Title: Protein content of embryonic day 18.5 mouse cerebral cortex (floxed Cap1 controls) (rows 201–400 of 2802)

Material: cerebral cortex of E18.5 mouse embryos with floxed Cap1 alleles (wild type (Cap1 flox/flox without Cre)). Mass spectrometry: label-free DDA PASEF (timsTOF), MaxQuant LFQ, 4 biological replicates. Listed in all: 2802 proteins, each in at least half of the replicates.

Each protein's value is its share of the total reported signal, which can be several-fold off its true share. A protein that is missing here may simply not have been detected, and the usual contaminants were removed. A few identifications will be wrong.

RNA-binding protein FUS (Fus) [P56959]: 0.083%; ATP-dependent RNA helicase DDX3X (Ddx3x/D1Pas1) [Q62167]: 0.083%; PHD finger protein 10 (Phf10) [Q9D8M7]: 0.083%; Fatty acid synthase (Fasn) [P19096]: 0.082%; Calcium/calmodulin-dependent protein kinase type II subunit beta (Camk2b) [P28652]: 0.082%; Acyl-CoA-binding protein (Dbi) [P31786]: 0.081%; Heterogeneous nuclear ribonucleoprotein Q (Syncrip) [Q7TMK9]: 0.081%; Neural cell adhesion molecule 1 (Ncam1) [P13595]: 0.081%; Prothymosin alpha (Ptma) [P26350]: 0.081%; Eukaryotic initiation factor 4A-III (Eif4a3) [Q91VC3]: 0.081%.
Transcription factor BTF3 homolog 4 (Btf3l4) [Q9CQH7]: 0.08%; Large ribosomal subunit protein eL27 (Rpl27) [P61358]: 0.08%; eIF5-mimic protein 1 (Bzw2) [Q91VK1]: 0.08%; Serine/arginine-rich splicing factor 2 (Srsf2) [Q62093]: 0.08%; T-complex protein 1 subunit delta (Cct4) [P80315]: 0.08%; Stress-70 protein, mitochondrial (Hspa9) [P38647]: 0.079%; Moesin (Msn) [P26041]: 0.079%; Deubiquitinating protein VCPIP1 (Vcpip1) [Q8CDG3]: 0.079%; RNA-binding protein with serine-rich domain 1 (Rnps1) [Q99M28]: 0.079%; Cadherin EGF LAG seven-pass G-type receptor 3 (Celsr3) [Q91ZI0]: 0.078%, seen in 3 of 4.
Neuronal cell adhesion molecule (Nrcam) [Q810U4]: 0.078%; Small ribosomal subunit protein uS14 (Rps29) [P62274]: 0.078%; Serine/arginine-rich splicing factor 10 (Srsf10) [Q9R0U0]: 0.078%; Small ribosomal subunit protein uS9 (Rps16) [P14131]: 0.078%; Nucleoprotein TPR (Tpr) [F6ZDS4]: 0.078%; Ezrin (Ezr) [P26040]: 0.078%; Small ribosomal subunit protein uS19 (Rps15) [P62843]: 0.078%; ELAV-like protein 3 (Elavl3) [Q60900]: 0.077%; Cytochrome c oxidase subunit 6C (Cox6c) [Q9CPQ1]: 0.077%; Phosphoserine aminotransferase (Psat1) [Q99K85]: 0.077%.
Aconitate hydratase, mitochondrial (Aco2) [Q99KI0]: 0.077%; Small ribosomal subunit protein eS19 (Rps19) [Q9CZX8]: 0.076%; Small ribosomal subunit protein uS4 (Rps9) [Q6ZWN5]: 0.076%; Small ribosomal subunit protein uS11 (Rps14) [P62264]: 0.076%; Alpha-fetoprotein (Afp) [P02772]: 0.075%; High mobility group protein B3 (Hmgb3) [O54879]: 0.075%; ATP-citrate synthase (Acly) [Q91V92]: 0.075%; PHD finger protein 6 (Phf6) [Q9D4J7]: 0.074%; Elongation factor Tu, mitochondrial (Tufm) [Q8BFR5]: 0.074%; Microtubule-associated protein 4 (Map4) [P27546]: 0.074%.
Pre-mRNA-processing factor 19 (Prpf19) [Q99KP6]: 0.074%; Small ribosomal subunit protein uS3 (Rps3) [P62908]: 0.074%; Unconventional myosin-Va (Myo5a) [Q99104]: 0.073%; RNA-binding protein 39 (Rbm39) [Q8VH51]: 0.073%; Small ribosomal subunit protein uS10 (Rps20) [P60867]: 0.073%; DNA topoisomerase 1 (Top1) [Q04750]: 0.072%; Alpha-internexin (Ina) [P46660]: 0.072%; Proteasome subunit alpha type-1 (Psma1) [Q9R1P4]: 0.072%; 26S proteasome non-ATPase regulatory subunit 2 (Psmd2) [Q8VDM4]: 0.071%; Serine/arginine-rich splicing factor 1 (Srsf1) [Q6PDM2]: 0.071%.
Eukaryotic translation initiation factor 4B (Eif4b) [Q8BGD9]: 0.071%; 26S proteasome regulatory subunit 10B (Psmc6) [P62334]: 0.071%; Ral GTPase-activating protein subunit beta (Ralgapb) [Q8BQZ4]: 0.071%; Non-histone chromosomal protein HMG-17 (Hmgn2) [P09602]: 0.07%; Obg-like ATPase 1 (Ola1) [Q9CZ30]: 0.07%; ELAV-like protein 1 (Elavl1) [P70372]: 0.07%; ATP-dependent RNA helicase DHX15 (Dhx15) [O35286]: 0.07%; Proteasome subunit beta type-1 (Psmb1) [O09061]: 0.07%; Transcription intermediary factor 1-beta (Trim28) [Q62318]: 0.07%; Small ribosomal subunit protein eS27 (Rps27) [Q6ZWU9]: 0.07%.
Exportin-2 (Cse1l) [Q9ERK4]: 0.069%; SERPINE1 mRNA-binding protein 1 (Serbp1) [Q9CY58]: 0.069%; Non-selective voltage-gated ion channel VDAC1 (Vdac1) [Q60932]: 0.069%; Large ribosomal subunit protein uL10 (Rplp0) [P14869]: 0.069%; Interleukin enhancer-binding factor 2 (Ilf2) [Q9CXY6]: 0.068%; Proteasome subunit alpha type-6 (Psma6) [Q9QUM9]: 0.068%; Nucleoside diphosphate kinase A (Nme1) [P15532]: 0.068%; Ubiquitin-conjugating enzyme E2 variant 1 (Ube2v1) [Q9CZY3]: 0.067%; Fatty acid-binding protein 5 (Fabp5) [Q05816]: 0.067%; Large ribosomal subunit protein uL18 (Rpl5) [P47962]: 0.067%.
Ubiquitin carboxyl-terminal hydrolase 5 (Usp5) [P56399]: 0.067%; Large ribosomal subunit protein eL21 (Rpl21) [O09167]: 0.067%; Serine/threonine-protein phosphatase 2A 65 kDa regulatory subunit A alpha isoform (Ppp2r1a) [Q76MZ3]: 0.067%; Chromodomain-helicase-DNA-binding protein 4 (Chd4) [Q6PDQ2]: 0.067%; Interleukin enhancer-binding factor 3 (Ilf3) [Q9Z1X4]: 0.067%; Large ribosomal subunit protein eL14 (Rpl14) [Q9CR57]: 0.066%; ATP synthase F(0) complex subunit g, mitochondrial (Atp5mg) [Q9CPQ8]: 0.065%; RNA-binding protein 3 (Rbm3) [O89086]: 0.065%; Small ribosomal subunit protein eS4 (Rps4x) [P62702]: 0.065%; Cytokine-like nuclear factor N-PAC (Glyr1) [Q922P9]: 0.065%.
ADP-ribosylation factor-like protein 8A (Arl8a) [Q8VEH3]: 0.065%; RNA-binding protein Raly (Raly) [Q64012]: 0.065%; Importin subunit beta-1 (Kpnb1) [P70168]: 0.065%; Lupus La protein homolog (Ssb) [P32067]: 0.064%; ELAV-like protein 2 (Elavl2) [Q60899]: 0.064%; Large ribosomal subunit protein eL19 (Rpl19) [P84099]: 0.064%; Spectrin alpha chain, non-erythrocytic 1 (Sptan1) [P16546]: 0.064%; Nuclear mitotic apparatus protein 1 (Numa1) [E9Q7G0]: 0.063%; Chromobox protein homolog 3 (Cbx3) [P23198]: 0.063%; 26S proteasome non-ATPase regulatory subunit 7 (Psmd7) [P26516]: 0.063%.
Eukaryotic translation initiation factor 2 subunit 1 (Eif2s1) [Q6ZWX6]: 0.063%; Brain acid soluble protein 1 (Basp1) [Q91XV3]: 0.062%; T-complex protein 1 subunit theta (Cct8) [P42932]: 0.062%; DNA repair nuclease/redox regulator APEX1 (Apex1) [P28352]: 0.062%; Myelin expression factor 2 (Myef2) [Q8C854]: 0.061%; Large ribosomal subunit protein eL28 (Rpl28) [P41105]: 0.061%; RNA-binding protein 8A (Rbm8a) [Q9CWZ3]: 0.061%; V-type proton ATPase subunit G 1 (Atp6v1g1) [Q9CR51]: 0.061%; Polyadenylate-binding protein 1 (Pabpc1) [P29341]: 0.061%; Large ribosomal subunit protein uL1 (Rpl10a) [P53026]: 0.061%.
Large ribosomal subunit protein eL39 (Rpl39) [P62892]: 0.06%; Phenylalanine--tRNA ligase alpha subunit (Farsa) [Q8C0C7]: 0.06%; Peptidyl-prolyl cis-trans isomerase FKBP3 (Fkbp3) [Q62446]: 0.06%; Tripeptidyl-peptidase 2 (Tpp2) [Q64514]: 0.06%; Proteasome subunit beta type-2 (Psmb2) [Q9R1P3]: 0.06%; Small ribosomal subunit protein eS17 (Rps17) [P63276]: 0.06%; Probable ATP-dependent RNA helicase DDX17 (Ddx17) [Q501J6]: 0.06%; Syntaxin-binding protein 1 (Stxbp1) [O08599]: 0.06%; Eukaryotic translation initiation factor 1 (Eif1) [P48024]: 0.059%; CUGBP Elav-like family member 2 (Celf2) [Q9Z0H4]: 0.059%.
Eukaryotic translation initiation factor 3 subunit H (Eif3h) [Q91WK2]: 0.059%; Staphylococcal nuclease domain-containing protein 1 (Snd1) [Q78PY7]: 0.059%; Glucose-6-phosphate isomerase (Gpi) [P06745]: 0.059%; Stathmin (Stmn1) [P54227]: 0.058%; Peptidyl-tRNA hydrolase 2, mitochondrial (Ptrh2) [Q8R2Y8]: 0.058%; Heterochromatin protein 1-binding protein 3 (Hp1bp3) [Q3TEA8]: 0.057%; Large ribosomal subunit protein uL16 (Rpl10) [Q6ZWV3]: 0.057%; Cytochrome b-c1 complex subunit 2, mitochondrial (Uqcrc2) [Q9DB77]: 0.057%; m7GpppX diphosphatase (Dcps) [Q9DAR7]: 0.057%; Neuronal membrane glycoprotein M6-b (Gpm6b) [P35803]: 0.056%.
Small ribosomal subunit protein uS8 (Rps15a) [P62245]: 0.056%; Methionine adenosyltransferase 2 subunit beta (Mat2b) [Q99LB6]: 0.056%, seen in 3 of 4; Desmoplakin (Dsp) [E9Q557]: 0.055%; Platelet-activating factor acetylhydrolase IB subunit alpha1 (Pafah1b3) [Q61205]: 0.055%; Reticulon-4 (Rtn4) [Q99P72]: 0.055%; Myosin-9 (Myh9) [Q8VDD5]: 0.055%; 26S proteasome non-ATPase regulatory subunit 6 (Psmd6) [Q99JI4]: 0.054%; NADH dehydrogenase [ubiquinone] 1 alpha subcomplex subunit 8 (Ndufa8) [Q9DCJ5]: 0.054%; Ras GTPase-activating protein-binding protein 1 (G3bp1) [P97855]: 0.054%; Radixin (Rdx) [P26043]: 0.053%.
Proteasome subunit alpha type-3 (Psma3) [O70435]: 0.053%; Spectrin beta chain, non-erythrocytic 1 (Sptbn1) [Q62261]: 0.053%; AP-2 complex subunit beta (Ap2b1) [Q9DBG3]: 0.053%; rRNA 2'-O-methyltransferase fibrillarin (Fbl) [P35550]: 0.053%; Cell division control protein 42 homolog (Cdc42) [P60766]: 0.053%; TAR DNA-binding protein 43 (Tardbp) [Q921F2]: 0.053%; 26S proteasome regulatory subunit 7 (Psmc2) [P46471]: 0.053%; Nitric oxide synthase 1 (Nos1) [Q9Z0J4]: 0.052%; Large ribosomal subunit protein eL22 (Rpl22) [P67984]: 0.052%; Bifunctional glutamate/proline--tRNA ligase (Eprs1) [Q8CGC7]: 0.052%.
Phosphatidylinositol-binding clathrin assembly protein (Picalm) [Q7M6Y3]: 0.052%; Dihydrolipoyl dehydrogenase, mitochondrial (Dld) [O08749]: 0.052%; 26S proteasome regulatory subunit 6B (Psmc4) [P54775]: 0.051%; Tryptophan--tRNA ligase, cytoplasmic (Wars1) [P32921]: 0.051%; High mobility group protein HMG-I/HMG-Y (Hmga1) [P17095]: 0.051%; Protein RCC2 (Rcc2) [Q8BK67]: 0.051%; Cofilin-2 (Cfl2) [P45591]: 0.051%; Ferritin light chain 1 (Ftl1) [P29391]: 0.05%; Nucleophosmin (Npm1) [Q61937]: 0.05%; Acyl-coenzyme A thioesterase 1 (Acot1) [O55137]: 0.05%.
Serine/arginine-rich splicing factor 5 (Srsf5) [O35326]: 0.05%; Large ribosomal subunit protein eL30 (Rpl30) [P62889]: 0.05%; Peroxiredoxin-1 (Prdx1) [P35700]: 0.05%; Carbonyl reductase [NADPH] 1 (Cbr1) [P48758]: 0.05%; Eukaryotic translation initiation factor 3 subunit B (Eif3b) [Q8JZQ9]: 0.049%; Cytochrome c1, heme protein, mitochondrial (Cyc1) [Q9D0M3]: 0.049%; Protein transport protein Sec23A (Sec23a) [Q01405]: 0.049%; Mitochondrial-processing peptidase subunit beta (Pmpcb) [Q9CXT8]: 0.049%; Serpin H1 (Serpinh1) [P19324]: 0.049%; Small ribosomal subunit protein uS17 (Rps11) [P62281]: 0.049%.
Actin-related protein 3 (Actr3) [Q99JY9]: 0.049%; Serine/threonine-protein phosphatase PP1-beta catalytic subunit (Ppp1cb) [P62141]: 0.048%; Protein RUFY3 (Rufy3) [Q9D394]: 0.048%; Coatomer subunit alpha (Copa) [Q8CIE6]: 0.048%; Leucine-rich repeat-containing protein 59 (Lrrc59) [Q922Q8]: 0.048%; Heat shock 70 kDa protein 4 (Hspa4) [Q61316]: 0.048%; Serine--tRNA ligase, cytoplasmic (Sars1) [P26638]: 0.047%; Small ribosomal subunit protein eS25 (Rps25) [P62852]: 0.047%; Ras-related protein Rab-2A (Rab2a) [P53994]: 0.047%; Splicing factor 1 (Sf1) [Q64213]: 0.047%.
FACT complex subunit SPT16 (Supt16h) [Q920B9]: 0.047%; Large ribosomal subunit protein eL24 (Rpl24) [Q8BP67]: 0.047%; 26S proteasome regulatory subunit 6A (Psmc3) [O88685]: 0.047%; DNA topoisomerase 2-beta (Top2b) [Q64511]: 0.047%; Ras-related protein Rab-11B (Rab11b/Rab11a) [P46638]: 0.047%; Sarcoplasmic/endoplasmic reticulum calcium ATPase 2 (Atp2a2) [O55143]: 0.047%; ATP-dependent RNA helicase DDX1 (Ddx1) [Q91VR5]: 0.047%; Myristoylated alanine-rich C-kinase substrate (Marcks) [P26645]: 0.047%; Aldehyde dehydrogenase, mitochondrial (Aldh2) [P47738]: 0.046%; Genetic suppressor element 1 (Gse1) [Q3U3C9]: 0.046%.
Protein disulfide-isomerase A6 (Pdia6) [Q922R8]: 0.046%; DNA replication licensing factor MCM6 (Mcm6) [P97311]: 0.046%; Dolichyl-diphosphooligosaccharide--protein glycosyltransferase subunit 1 (Rpn1) [Q91YQ5]: 0.046%; Microtubule-associated protein RP/EB family member 2 (Mapre2) [Q8R001]: 0.046%; 14-3-3 protein theta (Ywhaq) [P68254]: 0.046%; Cytoplasmic dynein 1 intermediate chain 2 (Dync1i2) [O88487]: 0.046%; F-actin-capping protein subunit beta (Capzb) [P47757]: 0.045%; Jupiter microtubule associated homolog 1 (Jpt1) [P97825]: 0.045%; Fumarate hydratase, mitochondrial (Fh) [P97807]: 0.045%; Myb-binding protein 1A (Mybbp1a) [Q7TPV4]: 0.045%.
Small nuclear ribonucleoprotein-associated protein B (Snrpb/Snrpn) [P27048]: 0.045%; Non-selective voltage-gated ion channel VDAC3 (Vdac3) [Q60931]: 0.045%; Glutathione S-transferase P 1 (Gstp1) [P19157]: 0.045%; Small ribosomal subunit protein uS7 (Rps5) [P97461]: 0.045%; Peptidyl-prolyl cis-trans isomerase FKBP4 (Fkbp4) [P30416]: 0.045%; Peptidyl-prolyl cis-trans isomerase B (Ppib) [P24369]: 0.044%; Ras-related protein Rab-7a (Rab7a) [P51150]: 0.044%; Ubiquitin-conjugating enzyme E2 L3 (Ube2l3) [P68037]: 0.044%; Dynein light chain 2, cytoplasmic (Dynll2) [Q9D0M5]: 0.044%; Activator of 90 kDa heat shock protein ATPase homolog 1 (Ahsa1) [Q8BK64]: 0.044%.